Protein abundance in liver of high-fat-fed control mice 30 min after a glucose challenge (rows 1–302 of 5742)

Mice carrying a floxed allele of the gene for protein kinase C epsilon (PKCε) but no AgRP-Cre were fed a high-fat diet, fasted for 6 hours and injected intraperitoneally with glucose. Their livers were collected 30 minutes later. These animals are the littermate controls for a study in which PKCε was deleted only in hypothalamic AgRP neurons, which help control feeding and blood glucose.

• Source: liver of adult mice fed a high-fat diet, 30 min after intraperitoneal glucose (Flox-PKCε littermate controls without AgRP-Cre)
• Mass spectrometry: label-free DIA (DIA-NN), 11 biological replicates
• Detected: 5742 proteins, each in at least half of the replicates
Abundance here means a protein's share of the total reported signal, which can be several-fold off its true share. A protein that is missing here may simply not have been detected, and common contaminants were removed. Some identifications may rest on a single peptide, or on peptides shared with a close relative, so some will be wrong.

gene	name	abundance (ppm)
Fabp1	Fatty acid-binding protein, liver	53000
Ca3	Carbonic anhydrase 3	18000
Cps1	Carbamoyl-phosphate synthase [ammonia], mitochondrial	16000
Acaa2	3-ketoacyl-CoA thiolase, mitochondrial	15000
Aldob	Fructose-bisphosphate aldolase B	14000
Mgst1	Microsomal glutathione S-transferase 1	12000
Adh1	Alcohol dehydrogenase 1	10000
Ass1	Argininosuccinate synthase	10000
Gsta3	Glutathione S-transferase A3	9800
Bhmt	Betaine--homocysteine S-methyltransferase 1	8500
Hmgcs2	Hydroxymethylglutaryl-CoA synthase, mitochondrial	8400
Sod1	Superoxide dismutase [Cu-Zn]	8300
Alb	Albumin	8300
Gnmt	Glycine N-methyltransferase	7800
Aldh2	Aldehyde dehydrogenase, mitochondrial	7600
Ddt	D-dopachrome decarboxylase	7500
Rida	2-iminobutanoate/2-iminopropanoate deaminase	7200
Scp2	Sterol carrier protein 2	7000
Gstm1	Glutathione S-transferase Mu 1	6800
Hba-a1		6500
Mdh1	Malate dehydrogenase, cytoplasmic	6400
Uox	Uricase	6300
Rgn	Regucalcin	6100
Atp5f1b	ATP synthase F(1) complex catalytic subunit beta, mitochondrial	5900
Dbi	Acyl-CoA-binding protein	5700
Prdx6	Peroxiredoxin-6	5700
Ldha	L-lactate dehydrogenase A chain	5600
Got2	Aspartate aminotransferase, mitochondrial	5400
Sord	Sorbitol dehydrogenase	5400
Arg1	Arginase-1	5000
Acsm1	Acyl-coenzyme A synthetase ACSM1, mitochondrial	4900
Ahcy	Adenosylhomocysteinase	4800
Ppia	Peptidyl-prolyl cis-trans isomerase A	4700
Prdx1	Peroxiredoxin-1	4700
Glud1	Glutamate dehydrogenase 1, mitochondrial	4700
Etfa	Electron transfer flavoprotein subunit alpha, mitochondrial	4600
Gstp1	Glutathione S-transferase P 1	4500
Cat	Catalase	4500
Aldh1a1	Aldehyde dehydrogenase 1A1	4000
Cyb5a	Cytochrome b5	3900
Ces3a	Carboxylesterase 3A	3800
Dbt	Lipoamide acyltransferase component of branched-chain alpha-keto acid dehydrogenase complex, mitochondrial	3600
Hspe1	10 kDa heat shock protein, mitochondrial	3600
Glul	Glutamine synthetase	3500
Otc	Ornithine transcarbamylase, mitochondrial	3300
Acaa1b	3-ketoacyl-CoA thiolase B, peroxisomal	3300
Akr1c6	Estradiol 17 beta-dehydrogenase 5	3200
Glo1	Lactoylglutathione lyase	3200
Hspa8	Heat shock cognate 71 kDa protein	3200
Mat1a	S-adenosylmethionine synthase isoform type-1	3200
Prdx4	Peroxiredoxin-4	3200
P4hb	Protein disulfide-isomerase	3100
Acat1	Acetyl-CoA acetyltransferase, mitochondrial	3000
Ephx2	Bifunctional epoxide hydrolase 2	2900
Adk	Adenosine kinase	2900
Fah	Fumarylacetoacetase	2900
Slc25a5	ADP/ATP translocase 2	2900
Mdh2	Malate dehydrogenase, mitochondrial	2800
Hspd1	60 kDa heat shock protein, mitochondrial	2800
Tkfc	Triokinase/FMN cyclase	2800
Aldh1l1	Cytosolic 10-formyltetrahydrofolate dehydrogenase	2700
Tpi1	Triosephosphate isomerase	2700
Pcbd1	Pterin-4-alpha-carbinolamine dehydratase	2700
Gstz1	Maleylacetoacetate isomerase	2700
Hpd	4-hydroxyphenylpyruvate dioxygenase	2600
Eci1	Enoyl-CoA delta isomerase 1, mitochondrial	2600
Eef1a1	Elongation factor 1-alpha 1	2500
Idh1	Isocitrate dehydrogenase [NADP] cytoplasmic	2500
Gpx1	Glutathione peroxidase 1	2500
Gpd1	Glycerol-3-phosphate dehydrogenase [NAD(+)], cytoplasmic	2400
Cox4i1	Cytochrome c oxidase subunit 4 isoform 1, mitochondrial	2400
Cox5a	Cytochrome c oxidase subunit 5A, mitochondrial	2400
Apoa1	Apolipoprotein A-I	2300
Mif	Macrophage migration inhibitory factor	2300
Aldh6a1	Methylmalonate-semialdehyde/malonate-semialdehyde dehydrogenase [acylating], mitochondrial	2300
Krt8	Keratin, type II cytoskeletal 8	2300
Ces1d	Carboxylesterase 1D	2200
Hsp90b1	Endoplasmin	2200
Hsp90ab1	Heat shock protein HSP 90-beta	2200
Acadm	Medium-chain specific acyl-CoA dehydrogenase, mitochondrial	2200
Haao	3-hydroxyanthranilate 3,4-dioxygenase	2100
Calr	Calreticulin	2000
Nudt7	Peroxisomal coenzyme A diphosphatase NUDT7	1900
Inmt	Indolethylamine N-methyltransferase	1900
Fasn	Fatty acid synthase	1900
Tkt	Transketolase	1900
Qdpr	Dihydropteridine reductase	1800
Hspa5	Endoplasmic reticulum chaperone BiP	1800
Pgrmc1	Membrane-associated progesterone receptor component 1	1800
Cth	Cystathionine gamma-lyase	1800
Aldh4a1	Delta-1-pyrroline-5-carboxylate dehydrogenase, mitochondrial	1800
Etfb	Electron transfer flavoprotein subunit beta	1800
Khk	Ketohexokinase	1800
Ndufa4	Cytochrome c oxidase subunit NDUFA4	1700
Cox6b1	Cytochrome c oxidase subunit 6B1	1700
Txn	Thioredoxin	1700
Aldh7a1	Alpha-aminoadipic semialdehyde dehydrogenase	1700
Cyp2e1	Cytochrome P450 2E1	1700
Cyp2d9	Cytochrome P450 2D9	1600
Aldh8a1	2-aminomuconic semialdehyde dehydrogenase	1600
Hadhb	Trifunctional enzyme subunit beta, mitochondrial	1600
Hgd	Homogentisate 1,2-dioxygenase	1600
Hadh	Hydroxyacyl-coenzyme A dehydrogenase, mitochondrial	1600
Hspa9	Stress-70 protein, mitochondrial	1600
Lap3	Cytosol aminopeptidase	1600
Rps28	Small ribosomal subunit protein eS28	1600
Acox1	Peroxisomal acyl-coenzyme A oxidase 1	1600
Slc25a3	Solute carrier family 25 member 3	1500
Acsl1	Long-chain-fatty-acid--CoA ligase 1	1500
Pgk1	Phosphoglycerate kinase 1	1500
Abhd14b	Putative protein-lysine deacylase ABHD14B	1500
Cyb5r3	NADH-cytochrome b5 reductase 3	1500
Hadha	Trifunctional enzyme subunit alpha, mitochondrial	1500
Sardh	Sarcosine dehydrogenase, mitochondrial	1500
Pdia3	Protein disulfide-isomerase A3	1500
Cox6c	Cytochrome c oxidase subunit 6C	1500
Acads	Short-chain specific acyl-CoA dehydrogenase, mitochondrial	1500
Krt18	Keratin, type I cytoskeletal 18	1500
Ak2	Adenylate kinase 2, mitochondrial	1400
Prdx5	Peroxiredoxin-5, mitochondrial	1400
Ndrg2	Protein NDRG2	1400
Echs1	Enoyl-CoA hydratase, mitochondrial	1400
Asl	Argininosuccinate lyase	1400
Park7	Parkinson disease protein 7 homolog	1400
Rps3	Small ribosomal subunit protein uS3	1400
Decr1	2,4-dienoyl-CoA reductase [(3E)-enoyl-CoA-producing], mitochondrial	1300
Rplp1	Large ribosomal subunit protein P1	1300
Ehhadh	Peroxisomal bifunctional enzyme	1300
Grhpr	Glyoxylate reductase/hydroxypyruvate reductase	1300
Tst	Thiosulfate sulfurtransferase	1300
Pah	Phenylalanine-4-hydroxylase	1300
Abcd3	ATP-binding cassette sub-family D member 3	1300
Hsd11b1	11-beta-hydroxysteroid dehydrogenase 1	1300
Hint1	Adenosine 5'-monophosphoramidase HINT1	1300
Ptms	Parathymosin	1300
Apoa2	Apolipoprotein A-II	1300
Hsd17b10	3-hydroxyacyl-CoA dehydrogenase type-2	1300
Suclg1	Succinate--CoA ligase [ADP/GDP-forming] subunit alpha, mitochondrial	1300
Aldh3a2	Aldehyde dehydrogenase family 3 member A2	1300
Cox7a2	Cytochrome c oxidase subunit 7A2, mitochondrial	1200
Bdh1	D-beta-hydroxybutyrate dehydrogenase, mitochondrial	1200
Urah	5-hydroxyisourate hydrolase	1200
Pebp1	Phosphatidylethanolamine-binding protein 1	1200
Sod2	Superoxide dismutase [Mn], mitochondrial	1200
Nipsnap1	Protein NipSnap homolog 1	1200
Comt	Catechol O-methyltransferase	1200
Pklr	Pyruvate kinase PKLR	1200
Rpl12	Large ribosomal subunit protein uL11	1200
Akr1a1	Aldo-keto reductase family 1 member A1	1200
Adh5	Alcohol dehydrogenase class-3	1200
Cox7c	Cytochrome c oxidase subunit 7C, mitochondrial	1200
Apoe	Apolipoprotein E	1200
H1-4	Histone H1.4	1100
Rps25	Small ribosomal subunit protein eS25	1100
Pgam1	Phosphoglycerate mutase 1	1100
Ces1f	Carboxylesterase 1F	1100
Gstt1	Glutathione S-transferase theta-1	1100
Acat3		1100
Hsd17b4	Peroxisomal multifunctional enzyme type 2	1100
Pygl	Glycogen phosphorylase, liver form	1100
Me1	NADP-dependent malic enzyme	1100
Rdh7	Retinol dehydrogenase 7	1100
Eef2	Elongation factor 2	1100
Uroc1	Urocanate hydratase	1100
Rps8	Small ribosomal subunit protein eS8	1100
Cbs	Cystathionine beta-synthase	1100
Ttr	Transthyretin	1100
Rpl23a	Large ribosomal subunit protein uL23	1100
Ugp2	UTP--glucose-1-phosphate uridylyltransferase	1100
Ak3	GTP:AMP phosphotransferase AK3, mitochondrial	1000
Abcc3	ATP-binding cassette sub-family C member 3	1000
Glyat	Glycine N-acyltransferase	1000
Slc25a13	Electrogenic aspartate/glutamate antiporter SLC25A13, mitochondrial	1000
Atp5pf	ATP synthase peripheral stalk subunit F6, mitochondrial	1000
Aco2	Aconitate hydratase, mitochondrial	1000
Atox1	Copper transport protein ATOX1	1000
Ftcd	Formimidoyltransferase-cyclodeaminase	1000
Fmo5	Flavin-containing monooxygenase 5	990
Sdhb	Succinate dehydrogenase [ubiquinone] iron-sulfur subunit, mitochondrial	990
Prdx3	Thioredoxin-dependent peroxide reductase, mitochondrial	990
Tlcd4	TLC domain-containing protein 4	980
Etfdh	Electron transfer flavoprotein-ubiquinone oxidoreductase, mitochondrial	980
Cyp2d10	Cytochrome P450 2D10	980
Reep6	Receptor expression-enhancing protein 6	980
Fh	Fumarate hydratase, mitochondrial	970
Eif5a	Eukaryotic translation initiation factor 5A-1	960
Sec14l2	SEC14-like protein 2	960
Selenbp1	Methanethiol oxidase	950
Mtarc2	Mitochondrial amidoxime reducing component 2	950
Ywhaz	14-3-3 protein zeta/delta	950
Vcp	Transitional endoplasmic reticulum ATPase	940
Ephx1	Epoxide hydrolase 1	940
Actg1	Actin, cytoplasmic 2	940
Tf	Serotransferrin	940
Acadl	Long-chain specific acyl-CoA dehydrogenase, mitochondrial	930
Dlst	Dihydrolipoyllysine-residue succinyltransferase component of 2-oxoglutarate dehydrogenase complex, mitochondrial	930
Ppib	Peptidyl-prolyl cis-trans isomerase B	930
Dmgdh	Dimethylglycine dehydrogenase, mitochondrial	930
Atp5pb	ATP synthase peripheral stalk subunit b, mitochondrial	920
Pgm1	Phosphoglucomutase-1	920
Gcdh	Glutaryl-CoA dehydrogenase, mitochondrial	920
Ctsb	Cathepsin B	920
Ugdh	UDP-glucose 6-dehydrogenase	920
Uqcrfs1	Cytochrome b-c1 complex subunit Rieske, mitochondrial	920
Cs	Citrate synthase, mitochondrial	910
Acly	ATP-citrate synthase	910
Hnrnpa2b1	Heterogeneous nuclear ribonucleoproteins A2/B1	900
Rpl4	Large ribosomal subunit protein uL4	900
Ugt2b1		900
Anxa5	Annexin A5	890
Tuba4a	Tubulin alpha-4A chain	890
Hsd17b13	17-beta-hydroxysteroid dehydrogenase 13	890
Cmpk1	UMP-CMP kinase	880
Acsl6	Long-chain-fatty-acid--CoA ligase 6	870
Cyp2c37	Cytochrome P450 2C37	860
Ppa1	Inorganic pyrophosphatase	860
Fabp2	Fatty acid-binding protein, intestinal	850
Rpsa	Small ribosomal subunit protein uS2	850
Rpl27a	Large ribosomal subunit protein uL15	840
Uqcrq	Cytochrome b-c1 complex subunit 8	840
Cfh	Complement factor H	830
Ugt2b36		820
Rpl11	Large ribosomal subunit protein uL5	820
Oat	Ornithine aminotransferase, mitochondrial	820
Aldh9a1	4-trimethylaminobutyraldehyde dehydrogenase	820
Rps21	Small ribosomal subunit protein eS21	810
Trap1	Heat shock protein 75 kDa, mitochondrial	810
Fbp1	Fructose-1,6-bisphosphatase 1	810
Got1	Aspartate aminotransferase, cytoplasmic	810
Lrrc59	Leucine-rich repeat-containing protein 59	810
Uqcrc1	Cytochrome b-c1 complex subunit 1, mitochondrial	800
Hoga1	4-hydroxy-2-oxoglutarate aldolase, mitochondrial	790
Suclg2	Succinate--CoA ligase [GDP-forming] subunit beta, mitochondrial	790
Ces2a	Pyrethroid hydrolase Ces2a	790
Mthfd1	C-1-tetrahydrofolate synthase, cytoplasmic	780
Pdia6	Protein disulfide-isomerase A6	780
Rpl22	Large ribosomal subunit protein eL22	780
Cyp2d26	Cytochrome P450 2D26	770
Dld	Dihydrolipoyl dehydrogenase, mitochondrial	770
Rps13	Small ribosomal subunit protein uS15	770
Ssr1	Translocon-associated protein subunit alpha	770
Pfn1	Profilin-1	770
Akr7a2	Aflatoxin B1 aldehyde reductase member 2	760
Rpl31	Large ribosomal subunit protein eL31	760
Eef1d	Elongation factor 1-delta	760
Gpt	Alanine aminotransferase 1	760
Esd	S-formylglutathione hydrolase	750
Blvrb	Flavin reductase (NADPH)	740
4931406C07Rik		730
Ndufs3	NADH dehydrogenase [ubiquinone] iron-sulfur protein 3, mitochondrial	730
Cyp2f2	Cytochrome P450 2F2	720
Rps12	Small ribosomal subunit protein eS12	720
Pipox	Peroxisomal sarcosine oxidase	720
Maob	Amine oxidase [flavin-containing] B	720
Sar1b	Small COPII coat GTPase SAR1B	720
Acaa1a	3-ketoacyl-CoA thiolase A, peroxisomal	720
Mup20	Major urinary protein 20	710
Psap	Prosaposin	710
Shmt1	Serine hydroxymethyltransferase, cytosolic	710
Hmgcl	Hydroxymethylglutaryl-CoA lyase, mitochondrial	710
Hsp90aa1	Heat shock protein HSP 90-alpha	710
Uqcrh	Cytochrome b-c1 complex subunit 6, mitochondrial	700
Pcbp1	Poly(rC)-binding protein 1	700
Hnrnpk	Heterogeneous nuclear ribonucleoprotein K	690
Slc27a2	Long-chain fatty acid transport protein 2	690
Rps9	Small ribosomal subunit protein uS4	680
Rps2	Small ribosomal subunit protein uS5	680
Gsta4	Glutathione S-transferase A4	680
Pbld2	Phenazine biosynthesis-like domain-containing protein 2	680
Bphl	Serine hydrolase BPHL	670
Gbe1	1,4-alpha-glucan-branching enzyme	670
Uqcrc2	Cytochrome b-c1 complex subunit 2, mitochondrial	670
Rpl10a	Large ribosomal subunit protein uL1	670
Rps7	Small ribosomal subunit protein eS7	670
Shmt2	Serine hydroxymethyltransferase, mitochondrial	660
Slc25a20	Mitochondrial carnitine/acylcarnitine carrier protein	660
Msra	Mitochondrial peptide methionine sulfoxide reductase	660
Aadac	Arylacetamide deacetylase	660
Cyp27a1	Sterol 26-hydroxylase, mitochondrial	660
Ttc36	Tetratricopeptide repeat protein 36	660
Pgm3	Phosphoacetylglucosamine mutase	660
Tufm	Elongation factor Tu, mitochondrial	650
Acsf2	Medium-chain acyl-CoA ligase ACSF2, mitochondrial	650
Timm13	Mitochondrial import inner membrane translocase subunit Tim13	650
Pdha1	Pyruvate dehydrogenase E1 component subunit alpha, somatic form, mitochondrial	650
Dpys	Dihydropyrimidinase	650
Ndufb10	NADH dehydrogenase [ubiquinone] 1 beta subcomplex subunit 10	650
Spr	Sepiapterin reductase	650
Ftl1	Ferritin light chain 1	640
Sult1a1	Sulfotransferase 1A1	640
Prdx2	Peroxiredoxin-2	640
Dhrs1	Dehydrogenase/reductase SDR family member 1	640
Ivd	Isovaleryl-CoA dehydrogenase, mitochondrial	630
Uqcr10	Cytochrome b-c1 complex subunit 9	630
Anxa6	Annexin A6	630
Acadvl	Very long-chain specific acyl-CoA dehydrogenase, mitochondrial	630
Rps11	Small ribosomal subunit protein uS17	630
Afg3l2	Mitochondrial inner membrane m-AAA protease component AFG3L2	620
Serpina1d	Alpha-1-antitrypsin 1-4	620
Cbr1	Carbonyl reductase [NADPH] 1	620
Dzank1	Double zinc ribbon and ankyrin repeat-containing protein 1	610
Akr1c14		610

Liver fatty acid-binding protein leads the list, followed by hepatocyte metabolic enzymes: the urea cycle (Cps1, Ass1, Otc, Arg1), methionine and one-carbon metabolism (Bhmt, Gnmt, Mat1a, Ahcy), fatty acid oxidation (Acaa2) and ketogenesis (Hmgcs2). Haemoglobin and albumin also rank high, which is expected for a blood-rich organ.